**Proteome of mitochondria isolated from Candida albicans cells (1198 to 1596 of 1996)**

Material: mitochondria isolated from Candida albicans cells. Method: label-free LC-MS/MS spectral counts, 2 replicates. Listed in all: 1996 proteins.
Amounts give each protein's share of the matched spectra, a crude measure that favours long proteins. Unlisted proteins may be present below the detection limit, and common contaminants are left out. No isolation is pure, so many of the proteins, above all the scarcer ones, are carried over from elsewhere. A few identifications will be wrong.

* MCM6 DNA replication licensing factor MCM6  0.016%
* ERV1 Sulfhydryl oxidase  0.016%
* PBS2 mitogen-activated protein kinase kinase  0.016%
* PET100 Pet100p  0.016%
* PNG2 Png2p  0.016%
* RPS15 Small ribosomal subunit protein uS19  0.016%
* SEC72 Sec63 complex subunit  0.016%
* CAALFM_C602230WA GTPase  0.016%
* ISU1 Iron-sulfur cluster assembly protein  0.016%
* CAALFM_C108350CA Uncharacterized protein  0.016%
* FTR2 Ftr2p  0.016%
* AQY1 Aqy1p  0.016%
* RPL21A Large ribosomal subunit protein eL21  0.016%
* NOP7 Pescadillo homolog  0.016%
* CAALFM_C702080WA Glutaredoxin domain-containing protein  0.016%
* KRE5 Kre5p  0.014%
* CAALFM_C106270WA Calcium permeable stress-gated cation channel 1  0.014%
* CAALFM_CR04120CA Mismatch repair ATPase  0.014%
* PET112 Glutamyl-tRNA(Gln) amidotransferase subunit B, mitochondrial  0.014%
* STM1 Ribosome-associated protein STM1  0.014%
* CAALFM_C603470WA CRAL-TRIO domain-containing protein  0.014%
* CAALFM_C114330WA tRNA-5-taurinomethyluridine 2-sulfurtransferase  0.014%
* THR1 Homoserine kinase  0.014%
* ARO7 Chorismate mutase  0.014%
* PGA63 Protein transport protein SEC31  0.014%
* CAALFM_CR09660WA Cyclin-D1-binding protein 1-like N-terminal domain-containing protein  0.014%
* CAALFM_C305410WA Protein MAM3  0.014%
* CCM1 Mitochondrial 15S rRNA processing factor CCM1  0.014%
* SAC6 Fimbrin  0.014%
* MNS1 alpha-1,2-Mannosidase  0.014%
* CAALFM_C113010WA Mitochondrial group I intron splicing factor CCM1  0.014%
* FOL1 Folic acid synthesis protein fol1  0.014%
* PEP8 Retromer subunit  0.014%
* MLP1 Mlp1p  0.014%
* PMT6 Dolichyl-phosphate-mannose--protein mannosyltransferase 6  0.014%
* CAALFM_C208200WA Uncharacterized protein  0.014%
* CAALFM_C102000WA Uncharacterized protein  0.014%
* CAALFM_C207220WA Proteasome assembly chaperone 2  0.014%
* CAALFM_C405820WA Complex 1 LYR protein domain-containing protein  0.014%
* CAALFM_C202720WA Importin N-terminal domain-containing protein  0.014%
* SHE9 Sensitive to high expression protein 9 homolog, mitochondrial  0.014%
* VMA8 V-type proton ATPase subunit D  0.014%
* ADE12 Adenylosuccinate synthetase  0.014%
* CAALFM_C602690CA RRM domain-containing protein  0.014%
* PEX17 Pex17p  0.014%
* YBP1 CAP1-binding-protein  0.014%
* DCP2 Decapping enzyme complex catalytic subunit  0.014%
* CAALFM_CR06930WA Uncharacterized protein  0.014%
* RGD1 Rgd1p  0.014%
* HLJ1 Type I HSP40 co-chaperone  0.014%
* ARC15 Actin-related protein 2/3 complex subunit 5  0.014%
* AIM11 Altered inheritance of mitochondria protein 11  0.014%
* RGI1 Respiratory growth induced protein 1  0.014%
* MSS4 1-phosphatidylinositol-4-phosphate 5-kinase  0.014%
* FIS1 Mitochondrial fission 1 protein  0.014%
* SVF1 Ceramide-binding protein SVF1  0.014%
* ROT2 Glucosidase II subunit alpha  0.014%
* SEC5 Exocyst complex component SEC5  0.014%
* CAALFM_C600390WA serine--tRNA ligase  0.014%
* CHS4 Chs4p  0.014%
* GPX2 Glutathione peroxidase  0.014%
* NEP1 Ribosomal RNA small subunit methyltransferase NEP1  0.014%
* CAALFM_C703890CA B30.2/SPRY domain-containing protein  0.014%
* MOB1 Mob1p  0.014%
* CAALFM_C302620CA Mitochondrial pyruvate carrier  0.014%
* RFC3 Replication factor C subunit 3  0.014%
* ENT3 Ent3p  0.014%
* CAALFM_C600900CA Uncharacterized protein  0.014%
* CAALFM_C203410WA SED5-binding protein 3  0.014%
* HPT1 Hypoxanthine phosphoribosyltransferase  0.014%
* CAALFM_C502400WA Acyl-protein thioesterase 1  0.014%
* MET16 phosphoadenylyl-sulfate reductase (thioredoxin)  0.014%
* FET33 Oxidoreductase  0.014%
* PEP1 Type I sorting receptor  0.014%
* HBR1 Adenylate kinase isoenzyme 6 homolog HBR1  0.014%
* CAALFM_C200190CA Peroxisome biogenesis protein  0.014%
* GRP2 Putative NADPH-dependent methylglyoxal reductase GRP2  0.014%
* SEC22 Protein transport protein SEC22  0.014%
* APL4 AP-1 complex subunit gamma  0.014%
* MCM2 DNA replication licensing factor MCM2  0.014%
* NUP84 Nuclear pore complex protein  0.014%
* PRE3 Proteasome subunit beta  0.014%
* GST2 Gst2p  0.014%
* COX23 Cytochrome c oxidase-assembly factor COX23, mitochondrial  0.014%
* DUG1 Cys-Gly metallodipeptidase DUG1  0.014%
* CAALFM_CR09240CA Protein PBDC1 homolog  0.014%
* PEX12 Peroxisome assembly protein 12  0.014%
* IFR2 Ifr2p  0.014%
* CAALFM_C503290CA Small ribosomal subunit protein mS37  0.014%
* SUR2 Sphingosine hydroxylase  0.014%
* CAALFM_CR03870WA DUF4536 domain-containing protein  0.014%
* CAALFM_CR01490CA Protein transport protein Sec61 subunit beta  0.014%
* OLE1 Acyl-CoA desaturase  0.014%
* PHHB 4a-hydroxytetrahydrobiopterin dehydratase  0.014%
* MYO5 Myosin-5  0.012%
* UGP1 UTP--glucose-1-phosphate uridylyltransferase  0.012%
* PTK2 non-specific serine/threonine protein kinase  0.012%
* DOA10 RING-type E3 ubiquitin transferase  0.012%
* GUS1 glutamate--tRNA ligase  0.012%
* MTM1 Mitochondrial thiamine pyrophosphate carrier 1  0.012%
* PRE5 Proteasome subunit alpha type  0.012%
* FAD2 Fad2p  0.012%
* CAALFM_C500040CA GPI-anchor transamidase subunit  0.012%
* CAALFM_C104700CA Uncharacterized protein  0.012%
* CAALFM_C106500WA ER membrane protein complex subunit 7 beta-sandwich domain-containing protein  0.012%
* CAALFM_C205270WA Importin N-terminal domain-containing protein  0.012%
* TOM1 HECT-type E3 ubiquitin transferase  0.012%
* CEM1 3-oxoacyl-[acyl-carrier-protein] synthase  0.012%
* TIP20 Tip20p  0.012%
* IRA2 Ras GTPase activating protein  0.012%
* CBK1 Serine/threonine-protein kinase CBK1  0.012%
* PPT1 Serine/threonine-protein phosphatase  0.012%
* CAALFM_C109220WA Major facilitator superfamily (MFS) profile domain-containing protein  0.012%
* DDI1 DNA damage-inducible protein 1  0.012%
* GDH2 NAD-specific glutamate dehydrogenase  0.012%
* CAALFM_C501230CA Glucose-6-phosphate 1-epimerase  0.012%
* CAALFM_CR08550WA fructose-2,6-bisphosphate 2-phosphatase  0.012%
* CAALFM_CR01170WA HECT-type E3 ubiquitin transferase  0.012%
* CAALFM_C200740CA AB hydrolase-1 domain-containing protein  0.012%
* CAALFM_C401950WA F-actin-capping protein subunit beta  0.012%
* IDP2 Isocitrate dehydrogenase  0.012%
* CAALFM_C104640WA Triacylglycerol lipase  0.012%
* ASN1 asparagine synthase (glutamine-hydrolyzing)  0.012%
* FET31 Fet31p  0.012%
* GUA1 GMP synthase [glutamine-hydrolyzing]  0.012%
* NAM7 ATP-dependent RNA helicase  0.012%
* HSP12 Hsp12p  0.012%
* SDH1 Succinate dehydrogenase [ubiquinone] flavoprotein subunit, mitochondrial  0.012%
* HIS4 Histidine biosynthesis trifunctional protein  0.012%
* CAALFM_C503300CA Uncharacterized protein  0.012%
* RPL38 Large ribosomal subunit protein eL38  0.012%
* MRT4 Ribosome assembly factor mrt4  0.012%
* CAALFM_C602960WA Cysteine synthase  0.012%
* MP65 Cell surface mannoprotein MP65  0.012%
* SAP9 Secreted aspartic protease 9  0.012%
* NAG1 Glucosamine-6-phosphate isomerase  0.012%
* CAALFM_CR08480CA Small ribosomal subunit protein uS14  0.012%
* CAALFM_C700330CA Threonylcarbamoyl-AMP synthase  0.012%
* ROT1 Protein ROT1  0.012%
* CAALFM_C503530CA Ubiquinone-binding protein  0.012%
* CSH3 Csh3p  0.012%
* PEX8 Pex8p  0.012%
* CAALFM_C207610CA Ribosome quality control complex subunit 1  0.012%
* OBPALPHA Oxysterol-binding protein-like protein OBPalpha  0.012%
* CAALFM_CR10280WA Cytochrome c oxidase assembly factor 6  0.012%
* CAALFM_CR08900CA Cleavage polyadenylation factor subunit  0.012%
* CAALFM_CR02380CA ER membrane protein complex subunit 5  0.012%
* NAG3 Major facilitator superfamily multidrug transporter NAG3  0.012%
* DOM34 Protein DOM34 homolog  0.012%
* ENA2 P-type Na(+) transporter  0.012%
* CAALFM_C105980WA Phosphatidylinositol 4-kinase  0.012%
* ACS1 Acetyl-coenzyme A synthetase  0.012%
* STE23 Metalloendopeptidase  0.012%
* CAALFM_C602900CA Putative lipoate-protein ligase A  0.012%
* CAALFM_C401140CA Mitochondrial distribution and morphology protein 35  0.012%
* CAALFM_C113030CA cysteine--tRNA ligase  0.012%
* CAALFM_C302120WA ACB domain-containing protein  0.012%
* CAALFM_C700780WA RNA-processing protein  0.012%
* MODF Modfp  0.012%
* CAALFM_C702920WA amidase  0.012%
* RPT2 26S proteasome regulatory subunit 4 homolog  0.012%
* KRE9 Kre9p  0.012%
* CAALFM_C203970WA Uncharacterized protein  0.012%
* CYB5 Cyb5p  0.012%
* CAALFM_C106840CA Uncharacterized protein  0.012%
* CAALFM_C404760CA Uncharacterized protein  0.012%
* RPL43A Large ribosomal subunit protein eL43  0.012%
* GET1 Golgi to ER traffic protein 1  0.012%
* PRE9 Proteasome subunit alpha type  0.012%
* COX16 Cytochrome c oxidase assembly protein COX16, mitochondrial  0.012%
* CAALFM_C209870WA Uncharacterized protein  0.012%
* CAALFM_C704090CA AB hydrolase-1 domain-containing protein  0.012%
* AIM23 Altered inheritance of mitochondria protein 23, mitochondrial  0.012%
* CAALFM_C103430WA Triglyceride lipase  0.012%
* URE2 Protein URE2  0.012%
* CAALFM_C305460WA Amino acid transporter transmembrane domain-containing protein  0.012%
* SAM4 S-adenosylmethionine-homocysteine S-methyltransferase  0.012%
* FRS1 Phenylalanine--tRNA ligase beta subunit  0.012%
* GCR3 Nuclear cap-binding protein complex subunit 1  0.012%
* CAALFM_C204100WA Uncharacterized protein  0.012%
* CAALFM_C106720CA L-2-hydroxyglutarate dehydrogenase, mitochondrial  0.012%
* LEM3 Lem3p  0.012%
* CAALFM_C104430CA Sepiapterin reductase family protein  0.012%
* RPC40 DNA-directed RNA polymerases I and III subunit RPAC1  0.012%
* CAALFM_C403200CA Hydroxyacyl-thioester dehydratase  0.012%
* CAALFM_C404090CA Calnexin  0.012%
* NUP85 Nuclear pore complex protein Nup85  0.012%
* PRE6 Proteasome subunit alpha type  0.012%
* CAALFM_C100510WA 3-methyl-2-oxobutanoate hydroxymethyltransferase  0.012%
* CAALFM_C404300CA Uncharacterized protein  0.012%
* SEC13 Protein transport protein SEC13  0.012%
* MIS11 C-1-tetrahydrofolate synthase, cytoplasmic  0.012%
* ADO1 Adenosine kinase  0.012%
* CAALFM_CR02390WA Protein phosphatase regulator  0.012%
* SPC2 Signal peptidase complex subunit 2  0.012%
* APL2 AP complex subunit beta  0.011%
* APL5 AP-3 complex subunit delta  0.011%
* CHO2 Phosphatidylethanolamine N-methyltransferase  0.011%
* PXA1 ATP-binding cassette long-chain fatty acid transporter  0.011%
* SLM2 Phosphatidylinositol 4,5-bisphosphate-binding protein  0.011%
* PUP3 Proteasome subunit beta  0.011%
* GUK1 Guanylate kinase  0.011%
* CAALFM_C203360WA AMP deaminase  0.011%
* CDC73 Cdc73p  0.011%
* SEC62 Translocation protein SEC62  0.011%
* DBP9 ATP-dependent RNA helicase DBP9  0.011%
* CAALFM_C306730WA Enoyl-CoA hydratase  0.011%
* SSD1 Virulence protein SSD1  0.011%
* RPL33A Large ribosomal subunit protein eL33  0.011%
* PEX6 Peroxisomal ATPase PEX6  0.011%
* CAALFM_C305880CA RRM domain-containing protein  0.011%
* SIN3 Transcriptional regulator  0.011%
* HIS7 Imidazole glycerol phosphate synthase hisHF  0.011%
* VAN1 Van1p  0.011%
* BUD2 GTPase activating protein BUD2  0.011%
* CAALFM_C200870WA Uncharacterized protein  0.011%
* CAALFM_C200510WA Uncharacterized protein  0.011%
* CAALFM_C104110WA Lysophosphatidic acid acyltransferase  0.011%
* RVS167 Regulator of cytoskeleton and endocytosis RVS167  0.011%
* SUI3 Translation initiation factor eIF2 subunit beta  0.011%
* IRE1 non-specific serine/threonine protein kinase  0.011%
* ADK2 GTP:AMP phosphotransferase, mitochondrial  0.011%
* CAALFM_C200540WA Uncharacterized protein  0.011%
* MSS2 Protein MSS2, mitochondrial  0.011%
* CAALFM_C702470CA ER membrane protein complex subunit 3  0.011%
* SAC7 Sac7p  0.011%
* RAX2 Polarized growth protein RAX2  0.011%
* PRE7 Proteasome subunit beta  0.011%
* CAALFM_C302290WA DUF155 domain-containing protein  0.011%
* SCL1 Proteasome subunit alpha type  0.011%
* DLD2 D-lactate dehydrogenase (cytochrome)  0.011%
* ECS2 Cytochrome b5 heme-binding domain-containing protein  0.011%
* CAALFM_CR09810WA Uncharacterized protein  0.011%
* ARP9 Arp9p  0.011%
* EXO70 Exocyst complex protein EXO70  0.011%
* CAALFM_C101630WA NADH:ubiquinone oxidoreductase intermediate-associated protein 30 domain-containing protein  0.011%
* CAALFM_C100370WA Complex 1 LYR protein  0.011%
* CAK1 Cyclin-dependent protein kinase-activating kinase  0.011%
* JAB1 COP9 signalosome complex subunit 5  0.011%
* SRO77 Rab GTPase-binding protein  0.011%
* AHP2 Ahp2p  0.011%
* CAALFM_C104200CA Nucleoporin  0.011%
* CAALFM_C102320CA Bifunctional fructose-2,6-bisphosphate 2-phosphatase/6-phosphofructo-2-kinase  0.011%
* CAALFM_C101360CA Glycogenin glucosyltransferase  0.011%
* IWS1 Transcription factor IWS1  0.011%
* EGD2 Nascent polypeptide-associated complex subunit alpha  0.011%
* PEX22 Peroxisome assembly protein 22  0.011%
* CAALFM_C400820WA Mitochondrial thiamine pyrophosphate carrier 1  0.011%
* ETT1 Enhancer of translation termination 1  0.011%
* CAALFM_CR08430WA Vacuolar protein 14 C-terminal Fig4-binding domain-containing protein  0.011%
* OFR1 Ofr1p  0.011%
* SEC6 SNARE-binding exocyst subunit  0.011%
* CAALFM_C113790CA Uncharacterized protein  0.011%
* CAALFM_C502580WA Uncharacterized protein  0.011%
* SPC3 Signal peptidase subunit 3  0.011%
* CAALFM_C201440CA Dynein light chain  0.011%
* CAALFM_CR05750WA Uncharacterized protein  0.011%
* RPL44 Large ribosomal subunit protein eL42  0.011%
* CAALFM_C103150CA DUF4112 domain-containing protein  0.011%
* CSO99 Cso99p  0.011%
* CAALFM_C504640CA Bromo domain-containing protein  0.011%
* RPS28B Small ribosomal subunit protein eS28  0.011%
* CAALFM_C206750CA NADH dehydrogenase [ubiquinone] 1 alpha subcomplex assembly factor 3  0.011%
* CAALFM_C210460CA Methylenetetrahydrofolate reductase (NAD(P)H)  0.011%
* MET8 precorrin-2 dehydrogenase  0.011%
* HSP21 Small heat shock protein 21  0.011%
* FGR44 Fgr44p  0.011%
* CAALFM_C303200CA Glutaredoxin-like protein  0.011%
* FLC1 Flavin adenine dinucleotide transporter  0.011%
* FGR39 Fgr39p  0.011%
* CAALFM_C204170CA Uncharacterized protein  0.011%
* CAALFM_CR06520CA Rab family GTPase  0.011%
* PSP2 RRM domain-containing protein  0.011%
* YAK1 Serine/threonine protein kinase  0.011%
* KOG1 Ubiquitin-binding TORC1 subunit  0.011%
* IML2 Inclusion body clearance protein IML2  0.011%
* GIN4 Serine/threonine-protein kinase GIN4  0.011%
* CAALFM_CR10170CA asparaginase  0.011%
* CAALFM_C503140CA Protein transport protein sec16  0.011%
* CAALFM_C500790CA Nrd1 complex RNA-binding subunit  0.011%
* CAALFM_C601340CA Phosphatidylglycerophosphatase  0.011%
* CAALFM_C204180CA Mitochondrial thiamine pyrophosphate carrier 1  0.011%
* GEM1 Mitochondrial Rho GTPase 1  0.011%
* CAALFM_C207810WA L-type lectin-like domain-containing protein  0.011%
* GCD6 Translation initiation factor eIF2B subunit epsilon  0.011%
* PEX2 Ubiquitin-protein ligase peroxin 2  0.011%
* CAALFM_CR01570WA peptidyl-tRNA hydrolase  0.011%
* CAALFM_C307700WA Serine hydrolase  0.011%
* CAALFM_C303410CA Mannosyl-oligosaccharide glucosidase  0.011%
* GIR2 Gir2p  0.011%
* CAALFM_C701930CA Uncharacterized protein  0.011%
* CAALFM_C505130CA Dephospho-CoA kinase  0.011%
* ERG13 Hydroxymethylglutaryl-CoA synthase  0.011%
* SUI2 Eukaryotic translation initiation factor 2 subunit alpha  0.011%
* ARD D-arabinitol 2-dehydrogenase [ribulose-forming]  0.011%
* CAALFM_C207910CA Uncharacterized protein  0.011%
* APE3 Peptide hydrolase  0.011%
* MXR1 peptide-methionine (S)-S-oxide reductase  0.011%
* MRPL37 Large ribosomal subunit protein mL54  0.011%
* SMI1 Smi1p  0.011%
* CAALFM_C703380WA COX assembly mitochondrial protein  0.011%
* YKE2 Tubulin-binding prefolding complex subunit  0.011%
* CAALFM_C703860WA Proteinase B  0.011%
* RET2 Coatomer subunit delta  0.011%
* CAALFM_C301690WA Regulator of phospholipase D SRF1  0.011%
* HHO1 Histone H1  0.011%
* PHO86 Pho86p  0.011%
* SMP2 Phosphatidate phosphatase  0.011%
* CAALFM_C104980CA Cation efflux protein transmembrane domain-containing protein  0.011%
* CAALFM_C504340WA Protein disulfide isomerase  0.011%
* CAALFM_C401970WA Uncharacterized protein  0.0089%
* TIF35 Eukaryotic translation initiation factor 3 subunit G  0.0089%
* CAALFM_C103400WA Arrestin C-terminal-like domain-containing protein  0.0089%
* MET13 Methylenetetrahydrofolate reductase (NAD(P)H)  0.0089%
* CAALFM_C100520WA Phosphoglycerate mutase  0.0089%
* CAALFM_CR03660CA TRAM domain-containing protein  0.0089%
* CAALFM_C700230WA Amino acid transporter transmembrane domain-containing protein  0.0089%
* CAALFM_C500550CA Uncharacterized protein  0.0089%
* VPS70 Zinc metalloprotease  0.0089%
* CAALFM_C406430CA Protein AFG1  0.0089%
* BEM1 Phosphatidylinositol-3-phosphate-binding protein  0.0089%
* GPC1 Glycerophosphocholine acyltransferase 1  0.0089%
* CAALFM_C108690WA Succinate dehydrogenase assembly factor 2, mitochondrial  0.0089%
* BEM3 Bem3p  0.0089%
* SBP1 Sbp1p  0.0089%
* CLU1 Clustered mitochondria protein homolog  0.0089%
* ATG15 Putative lipase ATG15  0.0089%
* YFH1 ferroxidase  0.0089%
* CST20 Serine/threonine-protein kinase CST20  0.0089%
* DAP2 Dap2p  0.0089%
* ARC18 Actin-related protein 2/3 complex subunit 3  0.0089%
* CAALFM_C703980WA ER membrane protein complex subunit 4  0.0089%
* NMD5 Nmd5p  0.0089%
* PBP2 Pbp2p  0.0089%
* MCT1 [acyl-carrier-protein] S-malonyltransferase  0.0089%
* SAP190 Uncharacterized protein  0.0089%
* DBF2 Cell cycle protein kinase DBF2  0.0089%
* CAALFM_CR07310WA Uncharacterized protein  0.0089%
* CAALFM_C703260CA Peroxisomal membrane protein 4  0.0089%
* CAALFM_C103360WA Chromatin-remodeling ATPase  0.0089%
* CAALFM_C204730WA Uncharacterized protein  0.0089%
* TCC1 Tcc1p  0.0089%
* NIF3 Nif3p  0.0089%
* LCL3 Probable endonuclease LCL3  0.0089%
* CAALFM_CR06090WA Target of rapamycin complex subunit LST8  0.0089%
* CAALFM_C110320WA N-acetylglucosaminylphosphatidylinositol deacetylase  0.0089%
* ADE5:7 Bifunctional aminoimidazole ribotide synthase/glycinamide ribotide synthase  0.0089%
* CAALFM_C405620CA Uncharacterized protein  0.0089%
* EFG1 Enhanced filamentous growth protein 1  0.0089%
* FUR1 uracil phosphoribosyltransferase  0.0089%
* TOS1 Probable circularly permuted 1,3-beta-glucanase TOS1  0.0089%
* MET10 assimilatory sulfite reductase (NADPH)  0.0089%
* RFC5 Replication factor C subunit 5  0.0089%
* CAALFM_C112540WA Uncharacterized protein  0.0089%
* NUM11 PH domain-containing protein  0.0089%
* GDA1 Guanosine-diphosphatase  0.0089%
* FES1 Hsp70 nucleotide exchange factor FES1  0.0089%
* SUI1 Translation initiation factor eIF1  0.0089%
* SCH9 Serine/threonine-protein kinase SCH9  0.0089%
* CAALFM_CR04300WA tRNA (Cytosine-5-)-methyltransferase  0.0089%
* CAALFM_C502320CA Post-GPI attachment to proteins factor 3  0.0089%
* PMM1 Phosphomannomutase  0.0089%
* COG4 Conserved oligomeric Golgi complex subunit 4  0.0089%
* OMA1 Mitochondrial metalloendopeptidase OMA1  0.0089%
* PTC6 Type 2C protein phosphatase  0.0089%
* CAALFM_C300570CA Phosphatase  0.0089%
* GYP7 Oxidant-induced cell-cycle arrest protein 5  0.0089%
* CKA1 Casein kinase II subunit alpha  0.0089%
* CIC1 Cic1p  0.0089%
* CAALFM_C406710WA Enoyl reductase (ER) domain-containing protein  0.0089%
* TRP5 Tryptophan synthase  0.0089%
* CAALFM_C700380WA Mitochondrial thiamine pyrophosphate carrier 1  0.0089%
* CAALFM_C603430CA AMP-dependent synthetase/ligase domain-containing protein  0.0089%
* SNF5 Snf5p  0.0089%
* CAALFM_C206770WA ADF-H domain-containing protein  0.0089%
* CAALFM_C106920CA Transmembrane protein 135 N-terminal domain-containing protein  0.0089%
* DAO2 Dao2p  0.0089%
* MYO1 Myosin 1  0.0089%
* CDC24 Rho family guanine nucleotide exchange factor  0.0089%
* SGT1 Co-chaperone  0.0089%
* RRP8 Ribosomal RNA-processing protein 8  0.0089%
* PEX4 Ubiquitin-conjugating enzyme E2-21 kDa  0.0089%
* CAALFM_C502190CA Mitochondrial 37S ribosomal protein YMR31  0.0089%
* PLB4.5 Lysophospholipase  0.0089%
* CAALFM_C111610CA AB hydrolase-1 domain-containing protein  0.0089%
* TRA1 Histone acetyltransferase  0.0089%
* DPM3 Dolichol-phosphate mannosyltransferase subunit 3  0.0089%
* CAALFM_C103870CA Globin domain-containing protein  0.0089%
* CKA2 Casein kinase II subunit alpha  0.0089%
* KRE6 Beta-glucan synthesis-associated protein  0.0089%
* CAALFM_C107590CA AP-2 complex subunit alpha  0.0089%
* POP2 CCR4-NOT core DEDD family RNase subunit  0.0089%
* CAALFM_CR07350WA Sec39 domain-containing protein  0.0089%
* LCL2 Long chronological lifespan protein 2  0.0089%
* HER2 Glutamyl-tRNA(Gln) amidotransferase subunit A, mitochondrial  0.0089%
* RPP1A Large ribosomal subunit protein P1A  0.0089%
* RRN3 rDNA-binding RNA polymerase I transcriptional factor  0.0089%
* CAALFM_C200810CA Iron-sulfur protein IND1  0.0089%
* CAALFM_C200790CA Diacylglycerol kinase  0.0089%